## CETN3 Centrin-3, Homo sapiens [O15182]

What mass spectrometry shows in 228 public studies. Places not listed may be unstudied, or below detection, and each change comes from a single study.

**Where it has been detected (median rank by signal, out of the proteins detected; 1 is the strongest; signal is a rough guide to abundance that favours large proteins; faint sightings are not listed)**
soleus muscle [no. 1500 of 5800 (1 study)]
CHME3 cells [no. 1500 of 3800 (1 study)]
NT2 cells [no. 1300 of 2200 (1 study)]
OCI-Ly1 cells [no. 2500 of 7900 (1 study)]
colon cancer cells [no. 2400 of 6100 (1 study)]
BeWo b30 cells [no. 1900 of 3400 (1 study)]
Ishikawa cells [no. 2800 of 6800 (1 study)]
colorectal cancer organoids [no. 2700 of 6200 (1 study)]
testis [no. 2700 of 5700 (1 study)]
A549 cells (Homo sapiens with Influenza A virus) [no. 3300 of 8600 (1 study)]
NALM-6 cells [no. 3300 of 8100 (1 study)]
neural progenitor cells [no. 3200 of 7300 (3 studies, 2700 to 4500)]
RC-K8 cells [no. 3300 of 7800 (1 study)]
T47D cells [no. 2900 of 5800 (2 studies, 2800 to 2900)]
LM2 cells [no. 3300 of 7400 (1 study)]
nasal epithelium ALI culture [no. 2500 of 4300 (1 study)]
293T cells [no. 3400 of 7600 (1 study)]
DAOY cells [no. 3300 of 7000 (1 study)]
293T cells (Homo sapiens with Severe acute respiratory syndrome coronavirus 2) [no. 3400 of 7600 (1 study)]
nasal epithelium ALI culture (Homo sapiens with Severe acute respiratory syndrome coronavirus 2) [no. 2600 of 4300 (1 study)]
double-positive cells [no. 3000 of 5800 (1 study)]
mobilized peripheral blood CD34+ cells [no. 3600 of 8300 (1 study)]
BT-549 cells [no. 3300 of 7000 (3 studies, 3200 to 5200)]
GSC456 glioblastoma stem cells [no. 3300 of 7000 (1 study)]
SEM cells [no. 3700 of 8100 (1 study)]
MDA-MB-231 cells [no. 3400 of 7000 (9 studies, middle half 2800 to 4000)]
neurons [no. 3100 of 5800 (1 study)]
22Rv1 cells [no. 3200 of 6000 (3 studies, 2900 to 3800)]
OV81.2 cells [no. 3500 of 7200 (1 study)]
MAST109 cells [no. 3900 of 8700 (1 study)]
HCT116 cells [no. 3500 of 7200 (13 studies, middle half 3000 to 4400)]
lymphoma cell lines [no. 4000 of 9100 (1 study)]
HEK293T cells [no. 3600 of 7200 (10 studies, middle half 2800 to 4500)]
AMO-1 cells [no. 3100 of 5300 (1 study)]
iPSC-derived cardiomyocytes [no. 4000 of 8600 (2 studies)]
RKO cells [no. 3700 of 7200 (2 studies, 2700 to 4700)]
Jurkat cells [no. 3500 of 6300 (12 studies, middle half 1800 to 3700)]
HAP1 cells [no. 3700 of 7100 (5 studies, 3400 to 4200)]
leukemic stem/progenitor cells [no. 4000 of 7800 (1 study)]
Mast97 cells [no. 4200 of 8700 (1 study)]
embryonic stem cells [no. 4100 of 8100 (4 studies, 2600 to 5000)]
Flp-In T-REx 293 cells [no. 4100 of 8300 (1 study)]
MOLT-4 cells [no. 3500 of 6100 (1 study)]
CD4+ T cells [no. 4000 of 7700 (2 studies, 3100 to 4800)]
T-REx-293 cells [no. 4300 of 8900 (1 study)]
A375R cells [no. 3400 of 5600 (1 study)]
Huh7 cells (Homo sapiens with Severe acute respiratory syndrome coronavirus 2) [no. 4000 of 7600 (1 study)]
GP2d cells [no. 3600 of 6200 (1 study)]
SW620 cells [no. 3900 of 7200 (1 study)]
MD55A3 cells [no. 4100 of 7700 (1 study)]
HEK293 Flp-In cells [no. 4300 of 8400 (1 study)]
K562 cells [no. 3900 of 7000 (10 studies, middle half 3700 to 4500)]
HEK293 cells [no. 4000 of 7200 (20 studies, middle half 3400 to 4500)]
A375 cells [no. 3900 of 6800 (7 studies, 2000 to 5500)]
SD-1 cells [no. 3600 of 5700 (1 study)]
Ewing sarcoma cells [no. 4100 of 7300 (1 study)]
iPSC-derived midbrain progenitor cells [no. 3900 of 6700 (1 study)]
NCI-H929 cells [no. 4400 of 8500 (1 study)]
HMy2.C1R cells [no. 4200 of 7700 (1 study)]
OVCAR-8 cells [no. 3900 of 6300 (2 studies, 3800 to 3900)]
SNU-C5 cells (Homo sapiens with Escherichia coli) [no. 4600 of 9100 (1 study)]
A431 cells [no. 4300 of 7900 (1 study)]
OV231 cells [no. 4200 of 7200 (1 study)]
NCI-H2030 cells [no. 3900 of 6200 (1 study)]
HaCaT cells [no. 4500 of 8400 (1 study)]
HT-1080 cells [no. 4700 of 8900 (1 study)]
THP-1 cells [no. 3800 of 5900 (1 study)]
SNU-C5 cells [no. 4500 of 8000 (1 study)]
prostate cancer cells [no. 4900 of 9600 (1 study)]
induced pluripotent stem cells [no. 4500 of 7800 (8 studies, middle half 4200 to 4700)]
SH-SY5Y cells [no. 4500 of 8000 (8 studies, middle half 3700 to 4700)]
A549-ACE2 cells [no. 4000 of 6300 (1 study)]
HMC3 cells [no. 4600 of 8100 (2 studies, 3800 to 5400)]
MCF7 cells [no. 4400 of 7400 (6 studies, 2700 to 5400)]
iPSC-derived neuronal cells [no. 4500 of 7600 (1 study)]
GAMG cells [no. 4400 of 7400 (1 study)]
stem cell-derived cerebral organoids [no. 3800 of 5600 (1 study)]
OVCAR-3 cells [no. 4400 of 7300 (1 study)]
U937 cells [no. 4300 of 6800 (2 studies, 4100 to 4400)]
pancreatic cancer cells [no. 4200 of 6300 (1 study)]
Huh7 cells [no. 4700 of 7900 (4 studies, 3600 to 7600)]
iPSC-derived neural cells [no. 4800 of 8300 (1 study)]
CD34+ hematopoietic stem/progenitor cells [no. 4400 of 7000 (1 study)]
KM12SM cells [no. 4400 of 6700 (1 study)]
HT-29 cells [no. 4400 of 6800 (1 study)]
KCNR cells [no. 5000 of 8700 (1 study)]
JJN-3 cells [no. 4900 of 8400 (1 study)]
Calu-3 cells [no. 4600 of 7400 (1 study)]
peripheral blood mononuclear cells [no. 4400 of 6600 (1 study)]
embryoid bodies [no. 4600 of 7200 (1 study)]
SUM159PT cells [no. 4600 of 7200 (1 study)]
A549 cells [no. 4800 of 7700 (6 studies, 2900 to 6500)]
H460 cells [no. 4400 of 6500 (1 study)]
PANC-1 cells [no. 5100 of 8500 (2 studies, 4800 to 5400)]
A549-ACE2 cells (Homo sapiens with Severe acute respiratory syndrome coronavirus 2) [no. 4400 of 6300 (1 study)]
QBI-293 cells [no. 4600 of 7000 (1 study)]
KYSE-270 cells [no. 5000 of 8300 (1 study)]
LP-1 cells [no. 5000 of 8100 (1 study)]
SK-MEL-147 cells [no. 5000 of 8000 (1 study)]
MM.1S cells [no. 4600 of 6900 (2 studies, 3600 to 5700)]
MIA PaCa-2 cells [no. 4700 of 7000 (1 study)]
U1 cells (Homo sapiens with Human immunodeficiency virus 1) [no. 4500 of 6400 (1 study)]
LPS141 cells [no. 4600 of 6600 (1 study)]
NCI-H1568 cells [no. 4700 of 7200 (1 study)]
KM12C cells [no. 4700 of 6800 (1 study)]
BLM cells [no. 5000 of 7700 (1 study)]
Caco-2 cells [no. 4900 of 7400 (1 study)]
iPSC-derived retinal pigment epithelium [no. 5000 of 7600 (1 study)]
Merkel cell carcinoma xenograft tumor (Homo sapiens with Mus musculus) [no. 6000 of 11000 (1 study)]
urothelial cells (Homo sapiens with BK polyomavirus) [no. 5000 of 7500 (1 study)]
SW480 cells [no. 4900 of 6900 (1 study)]
Caco-2 cells (Homo sapiens with Severe acute respiratory syndrome coronavirus 2) [no. 5000 of 7400 (1 study)]
trophectoderm-like cells [no. 5500 of 8600 (1 study)]
urothelial cells [no. 5100 of 7500 (1 study)]
Calu-3 cells (Homo sapiens with Severe acute respiratory syndrome coronavirus 2) [no. 5100 of 7400 (2 studies, 5000 to 5200)]
SK-MEL-2 cells [no. 5300 of 8000 (1 study)]
PC-3 cells [no. 5100 of 7500 (3 studies, 4100 to 5200)]
NCI-H1975 cells [no. 5300 of 7900 (1 study)]
head and neck squamous cell carcinoma tumor [no. 5700 of 9200 (1 study)]
U2OS cells [no. 5200 of 7400 (1 study)]
SU.86.86 cells [no. 5400 of 7900 (1 study)]
brain endothelial cells [no. 5600 of 8500 (1 study)]
1321N1 cells [no. 6400 of 11000 (1 study)]
U-87 MG cells [no. 5400 of 7900 (2 studies, 5100 to 5800)]
SK-MEL-28 cells [no. 6400 of 11000 (1 study)]
kidney endothelial cells [no. 5700 of 8500 (1 study)]
cultured cancer cells [no. 5700 of 8300 (1 study)]
lung endothelial cells [no. 5900 of 8500 (1 study)]
foreskin fibroblasts [no. 6100 of 9000 (1 study)]
aortic endothelial cells [no. 6000 of 8600 (1 study)]
colorectal tumor [no. 6800 of 10000 (1 study)]
MDA-MB-468 cells [no. 7300 of 11000 (1 study)]

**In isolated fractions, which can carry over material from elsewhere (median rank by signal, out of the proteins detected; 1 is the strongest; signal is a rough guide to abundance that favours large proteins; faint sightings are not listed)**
KE-37 cells, centrosomes [no. 190 of 3000 (1 study)]

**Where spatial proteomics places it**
cytosol, including cytoskeleton [HCC827 cells]
nucleus [CFBE41o- cells]

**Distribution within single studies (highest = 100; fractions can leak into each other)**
LCC2 cells 100, MCF7 cells 93, HCC1954 cells 62, BT-549 cells 62, down to SK-BR-3 cells 37
T47D cells 100, MCF7 cells 96, CAL-51 cells 85, SUM149PT cells 71, down to HCC38 cells 50
RKO cells 100, induced pluripotent stem cells 68, HT-29 cells 44
embryoid bodies 100, embryonic stem cells 89, foreskin fibroblasts 56
HCT116 cells 100, HEK293T cells 63, RPE1 cells 47, U2OS cells 47
Jurkat cells 100, NCI-H2030 cells 64, K562 cells 61, A431 cells 50, down to NCI-H1975 cells 27
PH5CM-LTb1 cells 100, PH5CH-LTm cells 100, PH5CH cells 64, HLE cells 63, down to HuH-1 cells 33
fractions of HEK293T cells: microsomes 100, whole 97, REEP5-positive ER membrane vesicles 57

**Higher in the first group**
SARS-CoV-2 infection vs mock — primary human brain astrocytes cultured from healthy cortical tissue — 1.7x (n=3)
HIV-1 and SARS-CoV-2 co-infection vs mock — primary human brain astrocytes cultured from healthy cortical tissue — 1.6x (n=3)
development group (neonates and infants) vs children and adults — brain microvessels isolated from post-mortem human cortex — 5.1x (n=10)
5 µM FRB44 vs untreated — patient-derived GNS166 glioma stem cells cultured as adherent neural stem cell cultures — 2.2x (n=4)
doxycycline-induced wild-type AFG3L2 vs uninduced (DMSO) — human HEK cells with inducible His-tagged AFG3L2 — 1.5x (n=5)
NDUFA8 knockout vs wild type — human HEK293T cells — 1.7x (n=3)
NDUFB3 knockout vs wild type — human HEK293T cells — 1.6x (n=3)
MG132 (from 2 h after infection) vs no MG132, in vaccinia virus infection at 12 h — human HFFF-TERT fibroblasts — 1.6x (n=3)
Torin2 (24 h) vs DMSO — human HMC3 microglial cells — 1.7x (n=3)
15 h (M/early G1) vs 0 h after release from palbociclib arrest — human hTERT-RPE-1 cells synchronised with palbociclib — 1.3x (n=2)
8 uM Bortezomib (4 h) vs untreated, proliferative cells — human IMR90 lung fibroblasts — 1.5x (n=4)
iPSC 201B7 vs parental dermal fibroblasts — human induced pluripotent stem cells 201B7 vs human dermal fibroblasts HDF1388 in culture — 5x (n=3)
imatinib-resistant ImR vs parental K562, both drug-free — human K562 chronic myeloid leukemia cells and their imatinib-resistant derivative ImR — 2.3x (n=4)
large cell neuroendocrine carcinoma vs adenocarcinoma — early-stage non-small cell lung cancer tumours — 1.3x (n=10)
48 h after enzymatic dissociation vs undissociated monolayer — human induced pluripotent stem cell-derived retinal pigment epithelium monolayers — 1.5x (n=3)
MPP8 knockout vs non-targeting control — human SK-N-BE2 neuroblastoma cells expressing Cas9 — quantified only in MPP8 knockout (n=3)
hypoxia vs normoxia, both at pH 7.4 — human SW1222 colorectal cancer cells — 1.7x (n=3)

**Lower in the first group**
6 Gy irradiation (48 h) vs untreated, in PBRM1 knockout cells — human 1BR3-hTERT immortalized fibroblasts — 2.4x (n=2)
CR-1-31-B (10 nM, 36 h) vs DMSO — human A375 melanoma cells — 2.8x (n=4)
gefitinib (48 h) vs untreated, both with control siRNA — human A431 epidermoid carcinoma cells — 1.4x (n=3)
influenza A virus infection (18 h) vs mock — human A549 cells — 1.9x (n=3)
interferon gamma (600 ng/ml, 48 h) vs DMSO vehicle control — colorectal cancer patient-derived organoid cells expanded in culture — 2x (n=3)
covalent PIN1 inhibitor CL71 vs DMSO — cultured human cells — 1.3x (n=2)
FBL knockdown vs scrambled control, 96 h — cultured human cells — 1.7x (n=3)
WEHI-092 (10 µM, 6 h) vs DMSO — human DLD-1 colorectal cancer cells — 1.7x (n=5)
WEHI-092 (6 h) vs DMSO — human DLD-1 colorectal adenocarcinoma cells — 1.7x (n=5)
BI03058451 (1 µM, 24 h) vs DMSO — human HEK293 cells — 1.9x (n=3)
cycloheximide (100 µg/ml, 24 h) vs DMSO — human HEK293 cells — 1.9x (n=3)
CC-885 (1 µM, 24 h) vs DMSO — human HEK293 cells — 1.8x (n=3)
hypoxia (1% O2, 1 week) vs normoxia (21% O2) — human HEK293 wild-type cells — 1.7x (n=3)
narciclasine (24 h) vs DMSO — human HMC3 microglial cells — 1.7x (n=3)
PHD2 and GSTP1 double knockout vs control — human HT29 colorectal cancer cells — 1.7x (n=3)
replicative senescent vs proliferative — NP-40-insoluble fraction of human IMR90 lung fibroblasts — quantified only in Proliferative (n=4)
serum starvation (0.01% FBS, 1 day) vs complete medium — proliferative early-passage human IMR90 lung fibroblasts — quantified only in untreated (n=3)
day 4 vs day 0 of neuronal differentiation — H9 human embryonic stem cells differentiating into induced neurons by NGN2 induction — 1.5x (n=2)
day 6 vs day 0 of neuronal differentiation — H9 human embryonic stem cells differentiating into induced neurons by NGN2 induction — 1.5x (n=2)
day 8 vs day 0 of neuronal differentiation — H9 human embryonic stem cells differentiating into induced neurons by NGN2 induction — 1.4x (n=2)
day 10 vs day 0 of neuronal differentiation — H9 human embryonic stem cells differentiating into induced neurons by NGN2 induction — 1.4x (n=2)
day 12 vs day 0 of neuronal differentiation — H9 human embryonic stem cells differentiating into induced neurons by NGN2 induction — 1.4x (n=2)
day 7 of neuronal induction vs undifferentiated iPSCs — human iPSC-derived cells carrying doxycycline-inducible NGN2, cultured feeder-free — 3.7x (n=3)
day 14 of neuronal induction vs undifferentiated iPSCs — human iPSC-derived cells carrying doxycycline-inducible NGN2, cultured feeder-free — 3.5x (n=3)
day 60 vs day 5 of maturation, cTnC D65A mutant — human iPSC-derived cardiomyocytes — 2.7x (n=3)
day 17 of differentiation vs day 0 — human induced pluripotent stem cells differentiated into keratinocytes in culture — 1.8x (n=5)
passage 0 vs day 17 of differentiation — human induced pluripotent stem cells differentiated into keratinocytes in culture — 1.6x (n=5)
day 4 of differentiation vs day 0 iPSCs — human Ff-I01 iPSCs differentiated into hepatocyte-like cells in 2D culture — 2x (n=2)
day 9 of differentiation vs day 0 iPSCs — human Ff-I01 iPSCs differentiated into hepatocyte-like cells in 2D culture — 1.8x (n=3)
day 11 of differentiation vs day 0 iPSCs — human Ff-I01 iPSCs differentiated into hepatocyte-like cells in 2D culture — 2.7x (n=3)
day 13 of differentiation vs day 0 iPSCs — human Ff-I01 iPSCs differentiated into hepatocyte-like cells in 2D culture — 4.7x (n=3)
day 21 of differentiation vs day 0 iPSCs — human Ff-I01 iPSCs differentiated into hepatocyte-like cells in 2D culture — 9.2x (n=3)
LIN28A overexpression vs empty vector — human K562 cells stably transduced with a lentiviral vector — 1.3x (n=3)
differentiation day 1 (24 h) vs proliferating myoblasts (day -1) — immortalized human KM155C25 skeletal muscle satellite cells — 1.8x (n=3)
differentiation day 2 (48 h) vs proliferating myoblasts (day -1) — immortalized human KM155C25 skeletal muscle satellite cells — 2x (n=3)
differentiation day 3 (72 h) vs proliferating myoblasts (day -1) — immortalized human KM155C25 skeletal muscle satellite cells — 2.3x (n=3)
differentiation day 4 (96 h) vs proliferating myoblasts (day -1) — immortalized human KM155C25 skeletal muscle satellite cells — 2.4x (n=3)
compound T (48 h) vs DMSO — human LNCaP cells — 1.9x (n=3)
tamoxifen-resistant (TAMR) vs parental, both serum-starved and unstimulated — human MCF7 breast cancer cells — 2.7x (n=3)
palbociclib (7 days) vs DMSO, in serum-containing medium — human MDA-MB-231 breast cancer cells — 2.4x (n=2)
palbociclib (7 days) vs DMSO, serum-free medium for the last 24 h — human MDA-MB-231 breast cancer cells — 1.9x (n=3)
JPH203 vs untreated — human MIA PaCa-2 pancreatic cancer cells — 1.4x (n=3)
YKL-06-102 (24 h) vs DMSO — human MM.1S multiple myeloma cells — 1.3x (n=2)
E14 (1 µM, 18 h) vs DMSO — human MM.1S multiple myeloma cells — 1.7x (n=4)
IFN-γ (48 h) vs no IFN-γ, both with negative control siRNA — human NCI-H1944 lung adenocarcinoma cells — 1.3x (n=3)
IFN-γ (48 h) vs no IFN-γ, both with PTP4A1 siRNA — human NCI-H1944 lung adenocarcinoma cells — 1.4x (n=3)
RMC-7977 (168 h) vs DMSO — human PANC-1 pancreatic cancer cells — 1.8x (n=3)
day 59 duct-like organoids vs day 13 pancreatic progenitors — pancreatic cells differentiated in vitro from human embryonic stem cell line HUES8 — 2.3x (n=3)
500 nM brequinar (7 days) vs DMSO — human PaTu-8902 pancreatic cancer cells — 1.5x (n=3)
5 uM brequinar (7 days) vs DMSO — human PaTu-8902 pancreatic cancer cells — 2.7x (n=3)
5 uM brequinar (24 h) vs DMSO — human PaTu-8988T pancreatic cancer cells — 2x (n=3)
differentiation for 10 days vs undifferentiated, wild type — human SH-SY5Y neuroblastoma cells — 1.6x (n=3)
acidic pH 6.4 vs pH 7.4, both in hypoxia — human SW1222 colorectal cancer cells — 1.6x (n=3)
Pladienolide B (1.5 nM, 48 h) vs untreated — human SW620 colorectal adenocarcinoma cells — 1.4x (n=3)
2% DMSO vs N2B27 medium without DMSO — human naive pluripotent stem cells differentiated in 2D culture toward trophectoderm — 2.2x
temozolomide for 6 days vs untreated — human U251 glioblastoma cells under continuous temozolomide treatment — 1.6x (n=5)
prostratin vs untreated — human U937 promonocytic cells — 1.4x (n=3)
DON vs untreated — human U937 promonocytic cells — 1.5x (n=3)
DON plus prostratin vs untreated — human U937 promonocytic cells — 1.6x (n=3)
1 nM R1881 for 28 h vs DMSO — human VCaP prostate cancer cells after 2 days in hormone-deprived medium — 1.7x (n=3)
reconditioning with whole blood vs decellularized — tissue-engineered human veins — 1.4x (n=15)

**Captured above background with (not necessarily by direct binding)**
wild-type HA-N-MYC pull-down vs control pull-down — anti-HA pull-downs from human HEK293 cells — 3.3x (n=2)
P44L HA-N-MYC pull-down vs control pull-down — anti-HA pull-downs from human HEK293 cells — 2x (n=2)
HA-CCDC127 pull-down vs mock, both in FAM136A knockout cells — anti-HA immunoprecipitates from human HEK293 Flp-In T-REx FAM136A knockout cells grown on glucose — quantified only in HA-CCDC127 (n=4)
CDK5RAP2 pull-down vs no-antibody control, DMSO-treated — centrosome-bait immunoprecipitates from iPSC-derived human neural stem cells (day 15) — quantified only in CDK5RAP2 DMSO (n=4)
XPC bait pull-down vs no-bait control, both etoposide-treated — anti-FLAG pull-downs from human MCF10A cells — quantified only in XPC (n=3)
MFN2 pull-down vs IgG control pull-down, in wild-type cells — anti-MFN2 immunoprecipitations from human MShef11 embryonic stem cells vs anti-IgG control immunoprecipitations from human MShef11 embryonic stem cells — 2.1x (n=3)

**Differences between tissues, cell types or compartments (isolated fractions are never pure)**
foreskin fibroblasts vs HS980 embryonic stem cells — Homo sapiens — 1.4x lower (n=3)
HepG2 cells vs PH5CH hepatocytes — Homo sapiens — 1.6x lower (n=3)
HT-29 cells vs iPSCs — Homo sapiens — 1.5x lower (n=3)
hSYN1::dTomato+ neurons vs SOX2::EGFP+ progenitors at day 90 — Homo sapiens — 1.8x lower (n=3)
hSYN1::dTomato+ neurons vs SOX2::EGFP+ progenitors at day 120 — Homo sapiens — 1.4x lower (n=3)
RKO cells vs iPSCs — Homo sapiens — 1.5x higher (n=3)

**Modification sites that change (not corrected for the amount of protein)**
K13 acetylation (O15182): HDAC3 knockout with catalytically inactive HDAC3 vs wild type — human HAP1 cells — 1.4x higher (n=3)